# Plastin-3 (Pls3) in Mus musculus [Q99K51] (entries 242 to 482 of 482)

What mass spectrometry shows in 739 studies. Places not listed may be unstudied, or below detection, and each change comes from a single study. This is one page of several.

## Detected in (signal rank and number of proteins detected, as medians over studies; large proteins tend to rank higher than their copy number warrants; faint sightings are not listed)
  2-cell embryo — no. 1300 of 2200 (1 study)
  neuroblastoma tumor — no. 2500 of 8200 (2 studies, 1900 to 3100)
  spermatocytes — no. 2300 of 7000 (1 study)
  mIMCD-3 cells — no. 1900 of 5100 (2 studies, 1800 to 2100)
  primary neurons — no. 2700 of 9200 (1 study)
  skeletal muscle fibers — no. 1200 of 1800 (1 study)
  osteoclasts — no. 1600 of 3400 (1 study)
  colon — no. 2200 of 6100 (6 studies, 1500 to 2700)
  hippocampal neurons — no. 2400 of 7300 (2 studies, 1800 to 3000)
  embryonic stem cells — no. 2000 of 5000 (21 studies, middle half 1700 to 2900)
  bone marrow-derived dendritic cells — no. 1500 of 2900 (2 studies, 1000 to 2000)
  cerebrospinal fluid — no. 1400 of 2500 (2 studies, 1400 to 1500)
  cortical neurons — no. 2300 of 6200 (4 studies, 870 to 2800)
  spinal cord stem cell cultures — no. 2000 of 4900 (1 study)
  muscle satellite cells — no. 1500 of 2700 (1 study)
  muscle-tendon junction — no. 1700 of 3400 (1 study)
  small intestine epithelium — no. 2100 of 4900 (1 study)
  jejunum — no. 2200 of 5400 (3 studies, 260 to 3000)
  peritoneal macrophages — no. 2500 of 6800 (1 study)
  oocytes and preimplantation embryos — no. 1600 of 2600 (1 study)
  lung neutrophils — no. 1900 of 3800 (1 study)
  gastruloids — no. 2200 of 5000 (1 study)
  urine — no. 1400 of 2000 (1 study)
  embryonic cerebral cortex — no. 2500 of 6200 (2 studies, 2100 to 2800)
  calvaria — no. 2200 of 4600 (1 study)
  neocortex — no. 2300 of 5100 (1 study)
  1-cell embryo — no. 1600 of 2500 (1 study)
  alveolar macrophages — no. 2100 of 4000 (1 study)
  J774A.1 cells — no. 2600 of 5900 (1 study)
  pancreatic epithelial cells — no. 2600 of 5400 (1 study)
  full-grown oocytes — no. 2000 of 3200 (2 studies, 1400 to 2600)
  preosteoclasts — no. 2700 of 5600 (1 study)
  γδT17 cells — no. 2800 of 6100 (1 study)
  neural stem cells — no. 2300 of 4000 (3 studies, 710 to 3100)
  peritoneal exudate cells — no. 2600 of 4700 (1 study)
  testis — no. 3300 of 7800 (4 studies, 1800 to 5000)
  mixed forebrain culture — no. 2200 of 3300 (1 study)
  splenic red pulp macrophages — no. 3200 of 6400 (1 study)
  mast cells — no. 3200 of 6600 (1 study)
  Y1 cells — no. 2400 of 3400 (1 study)
  Paneth cells — no. 2800 of 4600 (1 study)
  Paneth cells (Mus musculus with Salmonella enterica) — no. 2900 of 4600 (1 study)
  peritoneal mast cells — no. 3100 of 4700 (1 study)
  CGR8 cells — no. 3600 of 6000 (1 study)
  colon epithelium (Mus musculus with Citrobacter rodentium) — no. 3800 of 6300 (1 study)
  spinal cord macrophages — no. 4400 of 8400 (1 study)
  forearm bone — no. 4000 of 6400 (1 study)
  BMA3.1A7 cells — no. 3800 of 5500 (1 study)
  CD4+ T cells — no. 5000 of 7100 (1 study)
  blood progenitor cells — no. 5600 of 8300 (1 study)

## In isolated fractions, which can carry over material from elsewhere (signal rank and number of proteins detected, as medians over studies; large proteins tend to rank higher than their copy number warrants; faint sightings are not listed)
  bone marrow, cytoplasm — no. 56 of 8000 (1 study)
  bone marrow, membranes — no. 92 of 8900 (1 study)
  9091 pancreatic cancer cells, culture medium — no. 77 of 2700 (1 study)
  lung, nuclear extract — no. 140 of 7400 (1 study)
  embryonic fibroblasts, cytoplasm — no. 89 of 2000 (1 study)
  primary myoblasts, cytoplasm — no. 140 of 3800 (1 study)
  pancreatic cancer cells, culture medium — no. 120 of 2800 (1 study)
  C2C12 cells, cytoplasm — no. 210 of 6900 (1 study)
  hepatocytes, culture medium — no. 94 of 1400 (1 study)
  4T1 cells, microvesicles — no. 61 of 460 (1 study)
  fibroblasts, culture medium — no. 130 of 1900 (2 studies, 81 to 180)
  mesothelial cells, cytosol — no. 210 of 4200 (1 study)
  4T1 cells, big extracellular vesicles — no. 89 of 620 (1 study)
  HCA1 hepatocellular carcinoma cells, extracellular vesicles — no. 89 of 560 (1 study)
  8661 pancreatic cancer cells, culture medium — no. 200 of 2600 (1 study)
  brain endothelial cells, culture medium — no. 180 of 2000 (1 study)
  gonadal white adipocytes, culture medium — no. 340 of 6900 (1 study)
  lung, soluble fraction — no. 180 of 1900 (1 study)
  embryonic fibroblasts, membranes — no. 250 of 3700 (1 study)
  MC38 cells, culture medium — no. 170 of 1800 (1 study)
  lung, insoluble fraction — no. 190 of 2000 (1 study)
  Renca cells, extracellular vesicles — no. 130 of 840 (1 study)
  small intestinal epithelial cells, cytosol — no. 330 of 4900 (1 study)
  cerebral cortex, synaptoneurosomes — no. 440 of 8600 (1 study)
  dermal microvascular endothelial cells, extracellular vesicles — no. 280 of 3300 (1 study)
  brain microvessels, microvascular fragments — no. 470 of 9100 (1 study)
  gastrocnemius muscle, soluble fraction — no. 330 of 4300 (1 study)
  dental epithelium, cytoplasm — no. 140 of 790 (1 study)
  astrocytes, culture medium — no. 290 of 3400 (1 study)
  liver, extracellular vesicles — no. 200 of 1400 (1 study)
  liver, cytoplasm — no. 460 of 6600 (1 study)
  kidney, integral membranes — no. 240 of 1700 (1 study)
  MH-S cells, extracellular vesicles — no. 380 of 4300 (1 study)
  lung, extracellular vesicles — no. 320 of 2600 (1 study)
  liver, post-nuclear supernatant — no. 380 of 3800 (1 study)
  tail tendon, soluble fraction — no. 320 of 2600 (1 study)
  primary hepatocytes, culture medium — no. 340 of 2900 (1 study)
  kidney, nuclear extract — no. 560 of 7200 (1 study)
  lung, integral membranes — no. 340 of 2200 (1 study)
  TKE2 cells, extracellular vesicles — no. 250 of 1200 (1 study)
  4T1 cells, extracellular vesicles — no. 260 of 1100 (1 study)
  brain, synaptoneurosomes — no. 540 of 4300 (1 study)
  dental epithelium, nucleus — no. 370 of 2000 (1 study)
  heart left ventricle, soluble fraction — no. 620 of 5500 (1 study)
  E0771 LM2 cells, plasma membrane — no. 500 of 3300 (1 study)
  MIN6 cells, culture medium — no. 290 of 1100 (1 study)
  C2C12 myotubes, culture medium — no. 320 of 1200 (1 study)
  brown adipose tissue, mitochondria — no. 620 of 4300 (1 study)
  hepatic stellate cells, cytosol — no. 540 of 3100 (1 study)
  iKras PDAC cells, OOPS organic phase — no. 500 of 2600 (1 study)
  C2C12 cells, nucleus — no. 760 of 5800 (1 study)
  skeletal muscle, cytosol — no. 390 of 1500 (1 study)
  reprogrammed hepatocytes, culture medium — no. 420 of 1700 (1 study)
  bone marrow neutrophils, neutrophil extracellular traps (Mus musculus with SFTS virus) — no. 700 of 4200 (1 study)
  spinal cord, insoluble fraction — no. 670 of 3800 (1 study)
  hippocampus, cytosol — no. 970 of 7800 (1 study)
  SCLC cells, extracellular vesicles — no. 530 of 2300 (1 study)
  iKras PDAC cells, RNA-bound proteins (OOPS interface) — no. 520 of 2200 (1 study)
  liver, nuclear extract — no. 910 of 6500 (1 study)
  mesothelial cells, membranes — no. 910 of 6000 (1 study)
  striatum, synaptosomes — no. 1100 of 7800 (1 study)
  kidney, extracted fraction — no. 600 of 2300 (1 study)
  liver, membranes — no. 750 of 3500 (1 study)
  epiblast stem cells, chromatin — no. 880 of 4000 (1 study)
  cerebral cortex, cytosol — no. 1300 of 8200 (1 study)
  hippocampus, synaptosomes — no. 1000 of 4900 (4 studies, 600 to 2000)
  brain endothelial cells, extracellular vesicles — no. 1100 of 4900 (1 study)
  small intestinal epithelial cells, membranes — no. 1200 of 6400 (1 study)
  embryonic stem cells, cytosol — no. 920 of 3300 (1 study)
  cancer-associated fibroblasts, culture medium — no. 950 of 3400 (1 study)
  brain, membranes — no. 1100 of 4300 (2 studies, 970 to 1200)
  cerebral cortex, synaptosomes — no. 1400 of 6400 (2 studies, 1100 to 1800)
  embryonic stem cells, nucleus — no. 1200 of 4200 (1 study)
  heart, membranes — no. 1300 of 4900 (1 study)
  pancreas, soluble fraction — no. 1200 of 4000 (1 study)
  brain and spinal cord, myelin — no. 1200 of 4400 (1 study)

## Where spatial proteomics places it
  actin cytoskeleton — E14TG2a cells
  cytosol — RAW264.7 cells

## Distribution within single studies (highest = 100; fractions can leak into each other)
  mesangial cells 100, podocytes 64, glomerular endothelial cells 29
  kidney 100, lung 44
  tendon 100, muscle-tendon junction 24, skeletal muscle 13
  cultured microglia 100, BV-2 cells 61, microglia 9
  liver 100, kidney 74, brain 56
  lung 100, stomach 51, liver 41, kidney 41, down to skeletal muscle 12
  paw skin 100, sciatic nerve 69, dorsal spinal cord 41, dorsal root ganglion 36
  fractions of neural stem cells: cytosol 100, whole 57, nucleus 11
  fractions of 4T1 cells: motile vesicles 100, blebbisomes 65, large extracellular vesicles 49, 2800 g pellet 33, down to small extracellular vesicles 13

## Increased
  conditioned medium of lethally irradiated mouse 3T3-J2 fibroblast feeder cells; low-quality vs standard-quality feeder layer, medium at 16 h: 1.5× (n=3)
  aorta segments of adult male Apoe-/- mice; angiotensin II infusion vs saline: 2.9× (n=48)
  aorta of Ldlr-deficient mice; high-fat diet vs regular chow diet, 6 months: 1.7× (n=4)
  whole aorta of Srf-floxed mice treated with tamoxifen; smooth muscle Srf knockout vs Cre-negative control: 2.2× (n=6)
  aortic arch of 10-week-old mice (formalin-fixed, paraffin-embedded); LmnaG609G/G609G progeria (Mmp13+/+) vs wild type: 1.5× (n=5)
  primary B cells from mouse lymph nodes; activated vs naive: 40× (n=3)
  CD19+ B cells sorted from lymph nodes of adult C57BL/6 mice; LPS and IL-4 (24 h) vs naive: 2.3× (n=3)
  membrane fraction of bone marrow cells from INR leukemic mice co-cultured with bone marrow endothelial cells; Compound 27 Elovl1 inhibitor (7 days) vs vehicle: 1.5× (n=3)
  brain of C57BL/6J mice; 4 weeks vs 1 week of age: 4.5× (n=9)
  mouse cytotoxic T lymphocytes (CD8+ effector T cells) expanded in culture; doxycycline (4.5 h) vs untreated, both IL-2 maintained without restimulation: 1.5× (n=4)
  mouse embryonic stem cells (E14TG2a) differentiated towards epiblast-like cells; 72 h of epiblast-like cell induction vs untreated: 1.9× (n=4)
  46C mouse embryonic stem cells; 2i + LIF medium vs serum + LIF medium: 2.1× (n=2)
  mouse EPP2 pancreatic cancer cells with doxycycline-induced Cas9; 50 nM rapamycin (40 h) vs DMSO in Ctu1 knockout cells: 1.6× (n=5)
  gastrocnemius muscle of adult male mice; COX10 knockout vs wild type: 1.6× (n=3)
  mouse embryonic stem cell-derived gastruloids; 48 h vs 0 h: 1.7× (n=3)
  mouse embryonic stem cell-derived gastruloids; 72 h vs 0 h: 2.8× (n=3)
  mouse embryonic stem cell-derived gastruloids; 96 h vs 0 h: 2.7× (n=3)
  mouse embryonic stem cell-derived gastruloids; 120 h vs 0 h: 2.8× (n=3)
  heart tissue of mice; heterozygous Chchd10 mutant knock-in vs wild type: 1.3× (n=4)
  whole lenses of postnatal day 1 C57BL/6J mice; K6W-Ub transgenic vs wild type, at postnatal day 1: 1.3× (n=3)
  liver of C57BL/6J mice; 4 weeks vs 1 week of age: 4.7× (n=10)
  liver of adult male CD2F1 mice; C26 tumour-bearing cachexia vs PBS control, both vehicle-treated: 1.6× (n=4)
  cultured primary mouse mast cells; IL-4 vs untreated: 3.3× (n=4)
  cultured primary mouse mast cells; IgE and IL-4 vs untreated: 3.2× (n=4)
  cultured primary mouse mast cells; IL-4 and IL-33 vs untreated: 3.7× (n=4)
  cultured primary mouse mast cells; IgE, IL-4 and IL-33 vs untreated: 4.4× (n=4)
  mouse MH22a hepatoma cells; tirapazamine-resistant subline (kept in 5 µM tirapazamine) vs parental line: 1.3× (n=3)
  SILAC heavy-labelled mouse MIN6 insulinoma cells; lean-mouse adipocyte EVs (SEC) vs vehicle: 1.6× (n=4)
  SILAC heavy-labelled mouse MIN6 insulinoma cells; lean-mouse adipocyte EVs (ultracentrifugation) vs vehicle: 1.6× (n=4)
  SILAC heavy-labelled mouse MIN6 insulinoma cells; obese-mouse adipocyte EVs (ultracentrifugation) vs vehicle: 1.6× (n=4)
  oocyte-like cells (mini-oocytes) induced in culture from mouse embryonic stem cells vs fully grown oocytes collected from ovaries of mice; 4F mini-oocytes (day 21) vs in vivo fully grown oocytes: 9× (n=3)
  oocyte-like cells (mini-oocytes) induced in culture from mouse embryonic stem cells vs fully grown oocytes collected from ovaries of mice; 8F mini-oocytes (day 21) vs in vivo fully grown oocytes: 5.7× (n=3)
  oocytes isolated from mouse ovaries; postnatal day 5 vs day 2: 2.8× (n=6)
  pancreatic islets of female mice; beta-cell Vps41 knockout vs floxed control: 1.9× (n=3)
  primary hepatocytes isolated from liver of adult male C57BL/6NTac mice and 2D-cultured vs liver of adult male C57BL/6NTac mice; 24 h 2D culture of primary hepatocytes vs whole liver: 1.9× (n=8)
  right ventricle of mice; Pkp2 conditional knockout vs control: 1.8× (n=5)
  right ventricle of adult mice; chronic hypoxia vs standard chow diet (normoxia): 1.5× (n=4)
  right ventricle of adult mice; chronic hypoxia added to high-fat diet and L-NAME vs high-fat diet and L-NAME alone: 1.5× (n=5)
  sorted male germ cells from mouse testis; round spermatids vs late diplotene spermatocytes: 2.1× (n=3)
  sciatic nerve of C57BL/6J mice; 14-week-old vs 4-week-old females: 1.6× (n=3)
  superior mesenteric artery of 14-week-old mice; smooth muscle-specific LRP1 knockout vs wild type: 3.1× (n=4)
  triceps muscle of mice; exercise training vs sedentary: 2.4× (n=5)

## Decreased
  secreted proteins in concentrated culture supernatant of mouse 9091 pancreatic cancer cells; trametinib plus nintedanib (7 days) vs untreated: 1.9× (n=3)
  blood plasma of haptoglobin-knockout mice; 12 days after Trypanosoma brucei brucei infection vs before infection, in haptoglobin-knockout mice: 3.4× (n=3)
  bronchoalveolar lavage fluid of mice; LPS (48 h) vs unchallenged, wild type mice: 3.2×
  bronchoalveolar lavage fluid of mice; LPS (48 h) vs unchallenged, mannose receptor knockout mice: 3.4×
  cochleae of male BALB/c mice vs cochleae of adult male BALB/c mice; neonatal vs normal-hearing adult: 2.6× (n=3)
  EpCAM+ colonic epithelial cells sorted from distal colon of C57BL/6 mice; wild-type C. rodentium-attached cells (6 dpi) vs uninfected: 2.2× (n=3)
  EpCAM+ colonic epithelial cells sorted from distal colon of C57BL/6 mice; CRM12 C. rodentium-attached cells (6 dpi) vs uninfected: 2× (n=3)
  astrocytes cultured from postnatal cerebral cortex of C57BL/6J mice; EGF + bFGF vs bFGF alone (10-day culture): 2.1× (n=4)
  mouse embryonic fibroblasts and early iPSC colonies during reprogramming with Yamanaka factors; CYLD-deficient vs wild-type, day 3 of reprogramming: 1.8× (n=3)
  mouse embryonic fibroblasts and early iPSC colonies during reprogramming with Yamanaka factors; CYLD-deficient vs wild-type, day 4 of reprogramming: 3.7× (n=3)
  mouse embryonic fibroblasts and early iPSC colonies during reprogramming with Yamanaka factors; day 3 vs day 0 of reprogramming, wild-type: 2.2× (n=3)
  mouse embryonic fibroblasts and early iPSC colonies during reprogramming with Yamanaka factors; day 3 vs day 0 of reprogramming, CYLD-deficient: 2× (n=3)
  mouse E14Tg2a embryonic stem cells; 2iL to serum/LIF for 1 day vs 2iL: 1.6× (n=3)
  mouse E14Tg2a embryonic stem cells; 2iL to serum/LIF for 3 days vs 2iL: 1.5× (n=3)
  mouse E14Tg2a embryonic stem cells; CHIR99021 only (PD0325901 withdrawn) for 3 days vs 2iL: 2.3× (n=3)
  female 1.8 XX mouse embryonic stem cells; XO vs XX wild type: 1.5× (n=6)
  mouse embryonic stem cell lines cultured in 2i medium without feeders; NOD vs B6 strain background: 1.6× (n=9)
  immortalized mouse macrophages (wild type); LPS (6 h) vs untreated: 1.8× (n=3)
  intestinal epithelial cells isolated from the colon of mice; wild-type Citrobacter rodentium infection vs uninfected: 1.8× (n=2)
  mini-gut organoids grown from mouse Lgr5+ intestinal stem cells in Matrigel; differentiated enterocyte-like state (Wnt inhibition with IWP-2) vs crypt-like state (Wnt stimulation with CHIR99021): 3.2× (n=3)
  mini-gut organoids grown in Matrigel from mouse Lgr5+ intestinal stem cells; differentiated (Wnt inhibition, IWP-2) vs crypt-like (Wnt stimulation, CHIR99021): 3.2× (n=3)
  Lin-negative leukemia stem cells sorted from spleens of leukemic mice; Slc6a6 (TauT) knockout vs wild type: 1.6× (n=5)
  mitochondria isolated from liver of adult C3H/HeJ mice; DEN-induced tumor vs saline-treated liver: 2.2× (n=8)
  mitochondria isolated from liver of adult C3H/HeJ mice; DEN-induced tumor vs nontumor tissue of DEN-treated mice: 1.6× (n=9)
  liver of mice; liver-specific Lonp1 knockout vs wild type: 3.6× (n=3)
  mouse lung tumor-derived cells expressing Eml4-Alk variant 3; lorlatinib vs DMSO: 1.8× (n=4)
  allograft tumors of mouse melanoma cells grown in C57BL/6 mice; Ndufs4 knockout vs non-targeting control: 1.3× (n=4)
  neural stem cells differentiated in culture from mouse E14 embryonic stem cells; Mettl9 knockout vs wild type: 2.4× (n=3)
  sorted male germ cells from mouse testis; zygotene vs leptotene spermatocytes: 2.3× (n=3)

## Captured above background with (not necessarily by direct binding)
  chromatin immunoprecipitates from formaldehyde-crosslinked lung of C57BL/6N mice; BMAL1 pull-down vs IgG control, ZT4: 3.8× (n=3)
  streptavidin pull-downs from plantar paw skin of adult mice fed biotin water; Advillin-Cre TurboID vs Cre-negative control, both given biotin water: 3.6× (n=9)

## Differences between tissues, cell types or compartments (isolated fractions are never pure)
  Mus musculus 4T1 cells; big EVs vs small EVs: 5.4× higher (n=3)
  extracellular vesicles from mouse 4T1 breast cancer cells; MoVes vs small EVs: 8.2× higher (n=3)
  extracellular vesicles from mouse 4T1 breast cancer cells; MoVes vs large EVs: 1.8× higher (n=3)
  Mus musculus; isolated brain endothelial cells vs full brain tissue: 2.8× higher (n=4)
  Mus musculus; GFP-positive interneurons vs GFP-negative cells, both from sham mice: 2× lower (n=6)
  FACS-sorted cells from mouse embryonic stem cell-derived gastruloids; RFP-positive vs reporter-negative cells: 2.7× higher (n=3)
  Mus musculus; kidney vs brain: 1.3× higher (n=2)
  Mus musculus nuclear extract; kidney vs liver, ZT4: 1.9× higher (n=3)
  Mus musculus nuclear extract; kidney vs liver, ZT7: 1.9× higher (n=3)
  Mus musculus; abscess vs cortex, 4 days post infection: 3.9× lower (n=3)
  Mus musculus; Lgr5-high cells vs Lgr5-low cells: 1.8× lower (n=12)
  Mus musculus; liver vs brain: 1.9× higher (n=2)
  Mus musculus; liver vs brain: 1.8× higher (n=2)
  Mus musculus; lung vs kidney: 2.2× lower (n=3)
  Mus musculus nuclear extract; lung vs liver, ZT7: 6.2× higher (n=3)
  Mus musculus nuclear extract; lung vs liver, ZT10: 2.4× higher (n=3)
  Mus musculus; mesangial cells vs endothelial cells: 3.2× higher (n=5)
  mouse neural stem cells; nucleus vs whole cell input: 5.3× lower (n=4)
  mouse neural stem cells; nucleus vs cytosol: 9.5× lower (n=4)
  Mus musculus; pDC vs cDC1: 4.8× higher (n=4)
  Mus musculus; pDC vs cDC2: 3.9× higher (n=4)
  Mus musculus; podocytes vs endothelial cells: 2.1× higher (n=5)
  heart tissue of mice; right atrium vs right ventricle: 1.5× lower (n=3)
  Mus musculus T-cell blasts; TIS vs parental cell lysate: quantified only in CD4 TIS (n=3)
  soleus muscle of mice, dissected into parts; tendon vs central muscle: 7.5× higher (n=4)
  soleus muscle of mice, dissected into parts; tendon vs muscle-tendon junction: 3.5× higher (n=4)

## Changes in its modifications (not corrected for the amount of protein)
  S268 phosphorylation (Q99K51): quiescent primary lung fibroblasts from mice, grown to confluence in culture; 450 mOsm/l medium vs 350 mOsm/l control, both at 37 °C: 1.4× lower (n=2)
  S268 phosphorylation (Q99K51): quiescent primary lung fibroblasts from mice, grown to confluence in culture; 32 °C vs 37 °C, both in 350 mOsm/l medium: 1.6× lower (n=2)
  S293 phosphorylation (Q99K51): mouse 3T3-L1 adipocytes differentiated in culture; chronic insulin vs untreated, both insulin-stimulated: 2× higher (n=4)
  S543 phosphorylation (Q99K51): quiescent primary lung fibroblasts from mice, grown to confluence in culture; 32 °C vs 37 °C, both in 350 mOsm/l medium: 2.1× lower (n=2)
  Y79 phosphotyrosine (Q99K51): mouse NMuMG mammary epithelial cells stably expressing the indicated construct; Fgfr2 lacking exon 18 vs full-length Fgfr2: 3.2× higher (n=3)